# Translation initiation factor eIF2B subunit alpha (At1g53900), Arabidopsis thaliana

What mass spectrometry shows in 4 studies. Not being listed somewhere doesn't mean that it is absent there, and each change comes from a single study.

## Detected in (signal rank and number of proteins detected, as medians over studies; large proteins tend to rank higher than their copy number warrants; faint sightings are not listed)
• whole plant; #5000 of 8500 (2 studies, 4300 to 5800)

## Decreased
• Cvi-0 vs Col-0, imbibed seeds, monosomal fraction — seeds of Arabidopsis thaliana accession Cvi-0 vs seeds of Arabidopsis thaliana accession Col-0 — 4.7x (n=3)
• carbon starvation vs control with carbon — Arabidopsis thaliana Col-0 plants — 5.3x (n=4)
• nitrogen starvation vs control with nitrogen, in atg5 knockout — Arabidopsis thaliana plants — quantified only in atg5 control (n=4)
• nitrogen starvation vs control with nitrogen, in atg7 knockout — Arabidopsis thaliana plants — quantified only in atg7 control (n=4)
• carbon starvation vs control with carbon, in atg8 nine-gene mutant — Arabidopsis thaliana plants — quantified only in atg8 control (n=4)
• nitrogen starvation vs control with nitrogen, in atg8 nine-gene mutant — Arabidopsis thaliana plants — quantified only in atg8 control (n=4)

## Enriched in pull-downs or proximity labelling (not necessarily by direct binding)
• YFP-RH3 pull-down vs untransformed control, Pst DC3000 hrcC- inoculated — anti-GFP pull-downs from leaves of adult Arabidopsis thaliana plants inoculated with Pseudomonas syringae pv. tomato DC3000 hrcC- — quantified only in RH3 hrcC- (n=3)
• YFP-RH3 pull-down vs untransformed control, Pst DC3000 (HopZ1a) inoculated — anti-GFP pull-downs from leaves of adult Arabidopsis thaliana plants inoculated with Pseudomonas syringae pv. tomato DC3000 (HopZ1a) — quantified only in RH3 HopZ1a (n=3)